**Bos taurus Chloride channel CLIC-like protein 1 (CLCC1) [Q1LZF8]**

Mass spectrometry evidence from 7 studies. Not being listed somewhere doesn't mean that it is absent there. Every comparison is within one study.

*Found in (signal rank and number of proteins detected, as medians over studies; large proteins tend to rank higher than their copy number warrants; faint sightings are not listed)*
  testis; no. 980 of 4400 (1 study)
  cumulus cells; no. 890 of 2100 (1 study)
  arcuate nucleus; no. 2000 of 4300 (1 study)
  soft palate epithelial cells (Bos taurus with Foot-and-mouth disease virus); no. 1600 of 2400 (1 study)
  kidney; no. 2700 of 5200 (1 study)
  myoblasts; no. 2600 of 4800 (1 study)
  anterior pituitary; no. 2600 of 3800 (1 study)

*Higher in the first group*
  conventional differentiation medium vs undifferentiated myoblasts in myoblast medium [primary bovine myoblast lines derived from skeletal muscle and expanded in culture]: 1.5x (n=2)